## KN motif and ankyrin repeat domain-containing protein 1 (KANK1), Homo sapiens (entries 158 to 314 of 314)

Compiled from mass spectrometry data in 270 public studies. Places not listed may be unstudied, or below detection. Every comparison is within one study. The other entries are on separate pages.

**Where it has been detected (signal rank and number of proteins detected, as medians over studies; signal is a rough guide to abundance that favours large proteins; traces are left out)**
- pancreatic cancer cells — no. 4300 of 6300 (1 study)
- SKOV3-IP1 cells — no. 4300 of 6300 (1 study)
- 293T cells (Homo sapiens with Severe acute respiratory syndrome coronavirus 2) — no. 4700 of 7600 (1 study)
- skin organoid epidermis — no. 4600 of 7100 (1 study)
- 293T cells — no. 4700 of 7600 (1 study)
- cardiac endothelial cells — no. 5000 of 8400 (1 study)
- HFFF2 cells (Homo sapiens with Human betaherpesvirus 5) — no. 4500 of 6800 (1 study)
- hepatic stellate cells — no. 4400 of 6400 (1 study)
- Ewing sarcoma cells — no. 4700 of 7300 (1 study)
- synovial membrane — no. 4600 of 7000 (1 study)
- COR-L24 cells — no. 5100 of 8500 (1 study)
- A549 cells — no. 5000 of 8100 (7 studies, 3700 to 6200)
- SW1463 cells — no. 5200 of 8600 (1 study)
- N/TERT-1 keratinocytes — no. 4600 of 6900 (1 study)
- OV81.2 cells — no. 4700 of 7200 (1 study)
- trophectoderm-like cells — no. 5200 of 8600 (1 study)
- cerebral organoids — no. 5000 of 7800 (1 study)
- U937 cells — no. 4700 of 6800 (2 studies, 4300 to 5000)
- U2OS cells — no. 5000 of 8000 (1 study)
- transplanted colon organoids — no. 4600 of 6700 (1 study)
- MDA-MB-231 cells — no. 4900 of 7600 (4 studies, 3200 to 6300)
- lentoid bodies — no. 5300 of 8700 (1 study)
- brain endothelial cells — no. 5300 of 8500 (1 study)
- KBM-7 cells — no. 5100 of 7500 (1 study)
- liver endothelial cells — no. 5300 of 8400 (1 study)
- kidney endothelial cells — no. 5400 of 8500 (1 study)
- LP-1 cells — no. 5200 of 8100 (1 study)
- HEK293T cells — no. 5100 of 7600 (3 studies, 2400 to 6000)
- DLD-1 cells — no. 5600 of 9300 (2 studies, 4900 to 6400)
- SUM159PT cells — no. 5000 of 7200 (1 study)
- SNU-C5 cells (Homo sapiens with Escherichia coli) — no. 5700 of 9100 (1 study)
- SNU-C5 cells — no. 5300 of 8000 (1 study)
- lung endothelial cells — no. 5500 of 8500 (1 study)
- IMR-90 cells — no. 5200 of 7500 (1 study)
- HaCaT cells — no. 5700 of 9000 (2 studies, 5100 to 6400)

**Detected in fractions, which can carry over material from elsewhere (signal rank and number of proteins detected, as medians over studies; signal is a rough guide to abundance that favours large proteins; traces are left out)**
- MDA-MB-231 cells, mitochondria — no. 450 of 2100 (1 study)
- T47D cells, mitochondria — no. 460 of 2100 (1 study)
- Huh7 cells, nucleus — no. 1100 of 4200 (1 study)
- fibroblasts, cytosol — no. 1800 of 6100 (1 study)

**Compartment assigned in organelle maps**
- mitochondrion (UniProt gives cytoplasm and cell cortex) — NCI-H1568 cells, NCI-H1975 cells, NCI-H2009 cells
- centrosome — HEK293 cells

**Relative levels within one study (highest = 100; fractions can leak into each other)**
- central nervous system cancer cell lines 100, skin cancer cell lines 95, pleura cancer cell lines 95, kidney cancer cell lines 94, down to pancreas cancer cell lines 30
- HCC1569 cells 100, BT-549 cells 73, HCC1187 cells 55, HCC1954 cells 53, down to MCF7 cells 29
- HCC38 cells 100, CAL-51 cells 70, HCC1143 cells 49, SUM149PT cells 31, down to BT-20 cells 18
- hepatocytes 100, hepatic stellate cells 13, liver sinusoidal endothelial cells 5
- induced pluripotent stem cells 100, foreskin fibroblasts 98, embryoid bodies 57
- induced pluripotent stem cells 100, HT-29 cells 82, RKO cells 40
- foreskin fibroblasts 100, embryonic stem cells 63, embryoid bodies 57
- 697 cells 100, Kasumi-2 cells 99, RCH-ACV cells 57, COG-LL-319h cells 53, down to Kasumi-9 cells 6
- KYSE-270 cells 100, COR-L24 cells 60, SU.86.86 cells 8
- SK-MEL-2 cells 100, NCI-H1975 cells 34, LPS141 cells 21, BLM cells 16, down to MCF7 cells 11

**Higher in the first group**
- nsp15 H235A EndoU mutant vs wild-type SARS-CoV-2 (72 h) [human stem cell-derived lung alveolar type II epithelial cells]: quantified only in H235A 72h (n=3)
- osteogenic induction for 14 days vs growth medium (day 0), mock control cells [human ASC/TERT1 adipose-derived mesenchymal stem cells carrying an empty vector]: 2.7-fold (n=3)
- osteogenic induction for 14 days vs growth medium (day 0), control shRNA cells [human ASC/TERT1 adipose-derived mesenchymal stem cells carrying a control shRNA vector]: 2.1-fold (n=3)
- paraquat (100 µM, 24 h) vs untreated [primary human brain microvascular endothelial cells]: 4-fold (n=3)
- 3D culture vs 2D culture [human C3A hepatocellular carcinoma cells]: 2-fold (n=3)
- rosiglitazone vs solvent control [adipocytes differentiated in culture from stromal vascular fraction cells of human subcutaneous adipose tissue]: 2.4-fold (n=7)
- embryoid body differentiation vs undifferentiated stem cells [embryoid bodies differentiated from human HS980 embryonic stem cells vs human HS980 embryonic stem cells]: 1.5-fold (n=3)
- gefitinib-resistant HCC827/GR vs parental HCC827 [human HCC827 lung adenocarcinoma cells]: 2.3-fold (n=3)
- induced hepatocytes vs iPSCs, both control [induced hepatocytes differentiated from human iPSCs in culture vs human induced pluripotent stem cells]: 2-fold (n=5)
- day 60 vs day 5 of maturation, wild type [human iPSC-derived cardiomyocytes]: 2.6-fold (n=3)
- day 17 of differentiation vs day 0 [human induced pluripotent stem cells differentiated into keratinocytes in culture]: 2.5-fold (n=5)
- day 11 of differentiation vs day 0 iPSCs [human Ff-I01 iPSCs differentiated into hepatocyte-like cells in 2D culture]: 1.6-fold (n=3)
- day 13 of differentiation vs day 0 iPSCs [human Ff-I01 iPSCs differentiated into hepatocyte-like cells in 2D culture]: 2.5-fold (n=3)
- day 17 of differentiation vs day 0 iPSCs [human Ff-I01 iPSCs differentiated into hepatocyte-like cells in 2D culture]: 1.7-fold (n=2)
- day 21 of differentiation vs day 0 iPSCs [human Ff-I01 iPSCs differentiated into hepatocyte-like cells in 2D culture]: 1.7-fold (n=3)
- differentiation day 3 (72 h) vs proliferating myoblasts (day -1) [immortalized human KM155C25 skeletal muscle satellite cells]: 1.7-fold (n=3)
- differentiation day 4 (96 h) vs proliferating myoblasts (day -1) [immortalized human KM155C25 skeletal muscle satellite cells]: 1.6-fold (n=3)
- RMC-7977 (168 h) vs DMSO [human PANC-1 pancreatic cancer cells]: 2-fold (n=3)
- rosiglitazone vs DMSO (4 days) [in vitro differentiated human SGBS adipocytes]: 1.9-fold (n=4)
- 10 µM TBBPS vs DMSO (4 days) [in vitro differentiated human SGBS adipocytes]: 1.8-fold (n=4)
- 10 µM TCBPS vs DMSO (4 days) [in vitro differentiated human SGBS adipocytes]: 1.6-fold (n=4)
- rosiglitazone vs DMSO (8 days) [in vitro differentiated human SGBS adipocytes]: 1.9-fold (n=3)
- 10 µM TBBPS vs DMSO (8 days) [in vitro differentiated human SGBS adipocytes]: 1.7-fold (n=4)
- DOT1L inhibitor plus EZH2 inhibitor vs DMSO [human SU-DHL-6 diffuse large B cell lymphoma cells]: quantified only in Combination (n=4)
- SW620 vs SW480 cells [human SW620 colorectal adenocarcinoma cells vs human SW480 colorectal adenocarcinoma cells]: 1.8-fold (n=3)

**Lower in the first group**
- CR-1-31-B (10 nM, 36 h) vs DMSO [human A375 melanoma cells]: 1.6-fold (n=4)
- CR-1-31-B (10 nM, 36 h) vs DMSO [BRAF-inhibitor-resistant human A375R melanoma cells selected with PLX4032]: 1.6-fold (n=4)
- adrenocortical tumour vs normal adrenal tissue [adrenal gland tissue from children]: 2.1-fold (n=32)
- 100 µM paraquat (24 h) vs untreated [primary human brain microvascular endothelial cells expanded in culture]: 10-fold (n=3)
- triple-negative breast tumor vs matched adjacent non-tumor tissue [surgically resected breast tissue from patients with triple-negative breast cancer]: 3.3-fold (n=9)
- development group (neonates and infants) vs children and adults [brain microvessels isolated from post-mortem human cortex]: 6.5-fold (n=10)
- differentiated cells vs stem cells [differentiated epithelial cells of human colon organoids grown in vitro vs stem cells of human colon organoids grown in vitro]: 1.7-fold (n=3)
- cortical organoids (IDMA medium) vs undifferentiated iPSCs [10-week cortical organoids differentiated from human induced pluripotent stem cells vs human induced pluripotent stem cells (UCLiOO017-A-1 line)]: quantified only in iPSC (n=3)
- 14 days of differentiation (PBS) vs undifferentiated [human neural stem cells differentiated in culture for 14 days vs human neural stem cells in culture]: quantified only in undifferentiated (n=3)
- embryoid bodies vs iPSCs [embryoid bodies differentiated from human hi12 iPSCs vs human hi12 induced pluripotent stem cells]: 1.7-fold (n=3)
- 5 µM FRB44 vs untreated [patient-derived GNS166 glioma stem cells cultured as adherent neural stem cell cultures]: 1.8-fold (n=4)
- 5 µM FRB56 vs untreated [patient-derived GNS166 glioma stem cells cultured as adherent neural stem cell cultures]: 1.7-fold (n=4)
- DMAG-17 (3 days) vs untreated [proliferative early-passage human IMR90 lung fibroblasts]: 1.7-fold (n=3)
- serum starvation (0.01% FBS, 1 day) vs complete medium [proliferative early-passage human IMR90 lung fibroblasts]: 1.7-fold (n=3)
- Ngn2-induced neurons (18 days) vs hiPSCs [human hiPSC-derived Ngn2-induced neurons vs human hiPSCs]: 3-fold (n=2)
- day 1 vs day 0 of neuronal differentiation [H9 human embryonic stem cells differentiating into induced neurons by NGN2 induction]: 1.6-fold (n=2)
- day 2 vs day 0 of neuronal differentiation [H9 human embryonic stem cells differentiating into induced neurons by NGN2 induction]: 1.7-fold (n=2)
- day 4 vs day 0 of neuronal differentiation [H9 human embryonic stem cells differentiating into induced neurons by NGN2 induction]: 2.6-fold (n=2)
- day 6 vs day 0 of neuronal differentiation [H9 human embryonic stem cells differentiating into induced neurons by NGN2 induction]: 2.9-fold (n=2); this study has 3 more such comparisons
- day 7 of neuronal induction vs undifferentiated iPSCs [human iPSC-derived cells carrying doxycycline-inducible NGN2, cultured feeder-free]: 3.1-fold (n=3)
- day 14 of neuronal induction vs undifferentiated iPSCs [human iPSC-derived cells carrying doxycycline-inducible NGN2, cultured feeder-free]: quantified only in iPSC (n=3)
- iPSC 201B7 vs parental dermal fibroblasts [human induced pluripotent stem cells 201B7 vs human dermal fibroblasts HDF1388 in culture]: 2.2-fold (n=3)
- day 7 of neuronal differentiation vs undifferentiated iPSCs [human KOLF2.1J iPSCs differentiated into neurons in culture]: 3.2-fold (n=5)
- day 10 of neuronal differentiation vs undifferentiated iPSCs [human KOLF2.1J iPSCs differentiated into neurons in culture]: 3-fold (n=5)
- chronic BRAF-inhibitor resistant vs parental, both DMSO-treated [human K029A melanoma cells]: 2-fold (n=3)
- LNCaP prostate cancer cells vs benign RWPE-1 cells, both in MEM [human LNCaP prostate cancer cells vs human RWPE-1 benign prostate epithelial cells]: quantified only in RWPE-1 MEM (n=3)
- DOT1L inhibitor plus EZH2 inhibitor vs DMSO [human OCI-Ly8 diffuse large B cell lymphoma cells]: 1.7-fold (n=4)
- day 3 vs day 0 of neuronal induction, 3D culture [human ReNcell neural stem cells differentiated into neurons]: 1.4-fold (n=2)
- day 8 vs day 0 of neuronal induction, 3D culture [human ReNcell neural stem cells differentiated into neurons]: 1.4-fold (n=2)
- day 18 vs day 0 of neuronal induction, 3D culture [human ReNcell neural stem cells differentiated into neurons]: 1.6-fold (n=2)
- 10 µM TBBPA vs DMSO (8 days) [in vitro differentiated human SGBS adipocytes]: 4.5-fold (n=4)
- 10 µM TCBPA vs DMSO (8 days) [in vitro differentiated human SGBS adipocytes]: 2.1-fold (n=4)
- hypoxia vs normoxia, both at pH 6.4 [human SW1222 colorectal cancer cells]: 1.9-fold (n=3)
- 40 nM bis-HTE-dd-cGAMP for 18 h vs untreated [human THP-1 monocytic cells]: 1.7-fold (n=4)
- temozolomide for 13 days vs untreated [human U251 glioblastoma cells under continuous temozolomide treatment]: 1.5-fold (n=5)
- TBXT-inhibiting DARPin D4 vs control DARPin E3_5, both with non-targeting sgRNA [human UM-Chor1 chordoma cells expressing Cas9]: 3.4-fold (n=3)
- TBXT-inhibiting DARPin D4 vs control DARPin E3_5, both with IGFBP3 knockout [human UM-Chor1 chordoma cells expressing Cas9]: 3.3-fold (n=3)

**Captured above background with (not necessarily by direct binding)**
- V5-CT45 pull-down vs V5 alone [anti-V5 pull-downs from human COV318 ovarian cancer cells]: 120-fold (n=3)
- PLK1-3HA pull-down vs control pull-down [anti-HA pull-downs from human cultured cells arrested in mitosis with nocodazole and treated with BI-2536]: 5.2-fold (n=6)
- RNPS1 C-terminal deletion-TurboID vs NLS-TurboID control [streptavidin pull-downs of biotinylated proteins from human HEK293 Flp-In T-REx cells expressing FLAG-TurboID constructs]: quantified only in RNPS1 DelC (n=4)
- RNPS1 RRM-TurboID vs NLS-TurboID control [streptavidin pull-downs of biotinylated proteins from human HEK293 Flp-In T-REx cells expressing FLAG-TurboID constructs]: quantified only in RNPS1 RRM (n=4)
- FLAG-SCRIB pull-down vs control pull-down [anti-FLAG pull-downs from human HEK293T cells]: quantified only in SCRIB bait (n=9)
- TurboID::SQSTM1 pull-down vs TurboID alone [streptavidin pull-downs of biotinylated proteins from human HEK-293T cells transduced with lentiviral constructs]: 15-fold (n=4)
- p53 pull-down vs IgG control, in starvation medium [anti-p53 (DO1) RIME pull-downs from nuclei of human HepG2 cells]: quantified only in p53 starvation (n=3)
- V5-CT45 pull-down vs V5 alone [anti-V5 pull-downs from human OVCAR5 ovarian cancer cells]: 480-fold (n=3)
- miniTurbo-mCherry-p62 proximity labelling vs mCherry-p62 without miniTurbo [streptavidin pull-downs of biotinylated proteins from human RPE1 cells stably expressing mCherry-p62]: 3.2-fold (n=4)
- MX2-TurboID fusion vs TurboID released from MX2 (T2A control), no interferon [streptavidin pull-downs of biotinylated proteins from human U87-MG cells expressing doxycycline-induced MX2 constructs with TurboID]: quantified only in MX2 -IFN (n=4)

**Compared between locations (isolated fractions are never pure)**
- late vs early endosomes, infected without amphotericin B [Homo sapiens A549 cells]: 1.7-fold lower (n=3)
- blood outgrowth endothelial cells vs umbilical vein endothelial cells, both untreated [Homo sapiens]: 2.6-fold higher (n=3)
- foreskin fibroblasts vs H9 embryonic stem cells [Homo sapiens]: 1.6-fold higher (n=3)
- foreskin fibroblasts vs HS980 embryonic stem cells [Homo sapiens]: 1.5-fold higher (n=3)
- hepatic stellate cells vs hepatocytes [Homo sapiens]: 6.9-fold lower (n=3)
- HepG2 cells vs PH5CH hepatocytes [Homo sapiens]: 5.7-fold higher (n=3)
- liver sinusoidal endothelial cells vs hepatocytes [Homo sapiens]: 15-fold lower (n=3)
- RKO cells vs iPSCs [Homo sapiens]: 2.5-fold lower (n=3)
- fibroblast-like synoviocytes vs mesenchymal stromal cells [Homo sapiens]: 2.1-fold higher (n=5)

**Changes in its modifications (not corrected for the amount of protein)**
- S1342 phosphorylation (Q14678): MRTX1257 (24 h) vs DMSO [human NCI-H358 lung cancer cells]: 1.5-fold lower (n=4)
- S1342 phosphorylation (Q14678): 1 day vs 0 min of differentiation [human pluripotent stem cells differentiating into cerebral organoids]: 1.4-fold higher (n=4)
- S186 phosphorylation (Q14678): 10% serum (10 min) vs untreated [human DLD-1 cells]: 3.3-fold higher (n=4)
- S186 phosphorylation (Q14678): 10% serum (10 min) vs untreated [human HaCaT cells]: 4.3-fold higher (n=4)
- S186 phosphorylation (Q14678): advanced heart failure vs non-failing control [left ventricle myocardium of adult humans]: 2.4-fold lower (n=8)
- S186 phosphorylation (Q14678): 10% serum (10 min) vs untreated [human HepG2 cells]: 2.4-fold higher (n=4)
- S186 phosphorylation (Q14678): 10% serum (10 min) vs untreated [human ML-1 cells]: 2.3-fold higher (n=4)
- S186 phosphorylation (Q14678): 2 µM rosiglitazone vs solvent control [differentiated human SGBS adipocytes at day 12]: 19-fold higher (n=4)
- S325 phosphorylation (Q14678): bFGF (50 ng/ml, 5 min) vs PBS, both with DMSO pretreatment [human D425 medulloblastoma cells]: 1.4-fold higher (n=3)
- S325 phosphorylation (Q14678): 10% serum (10 min) vs untreated [human DLD-1 cells]: 1.6-fold higher (n=4)
- S325 phosphorylation (Q14678): 10% serum (10 min) vs untreated [human HaCaT cells]: 2.3-fold higher (n=4)
- S325 phosphorylation (Q14678): Salmonella infection (30 min) vs uninfected [human HCT116 cells]: 1.6-fold higher (n=3)
- S325 phosphorylation (Q14678): cisplatin for 24 h vs untreated, V5 control cells [human OVCAR5 ovarian cancer cells]: 1.6-fold lower (n=4)
- S325 phosphorylation (Q14678): cisplatin for 24 h vs untreated, V5-CT45 cells [human OVCAR5 ovarian cancer cells]: 1.8-fold lower (n=4)
- S325 phosphorylation (Q14678): vvDD-IL2 vaccinia virus infection vs mock [human PANC-1 pancreatic carcinoma cells]: 1.5-fold lower (n=4)
- S325 phosphorylation (Q14678): okadaic acid vs untreated [human retinal pigment epithelial cells]: 1.3-fold lower (n=3)
- S325 phosphorylation (Q14678): 2 µM rosiglitazone vs solvent control [differentiated human SGBS adipocytes at day 12]: 17-fold higher (n=4)
- S325 phosphorylation (Q14678): 10 µM L41 (72 h) vs untreated [human U251 glioblastoma cells]: 1.7-fold lower (n=4)
- S585 phosphorylation (Q14678): 30 min anti-IgM stimulation vs unstimulated, both with DMSO solvent [human BL-2 Burkitt lymphoma cells]: 2.2-fold higher (n=2)
- S881 phosphorylation (Q14678): 10% serum (10 min) vs untreated [human cardiac myocytes (HCM) in culture]: 1.7-fold lower (n=4)
- S881 phosphorylation (Q14678): 2 µM rosiglitazone vs solvent control [differentiated human SGBS adipocytes at day 12]: 4.9-fold higher (n=4)
- S881 phosphorylation (Q14678): differentiated adipocytes (solvent) vs preadipocytes [differentiated human SGBS adipocytes at day 12 vs human SGBS preadipocytes]: 2.7-fold higher (n=4)
- T1334 phosphorylation (Q14678): MRTX1257 (72 h) vs DMSO [human NCI-H358 lung cancer cells]: 1.4-fold lower (n=4)
- T882 phosphorylation (Q14678): vvDD-IL2 vaccinia virus infection vs mock [human PANC-1 pancreatic carcinoma cells]: 1.8-fold lower (n=4)
- Y324 phosphorylation (Q14678): 10% serum (10 min) vs untreated [human HepG2 cells]: 1.8-fold lower (n=4)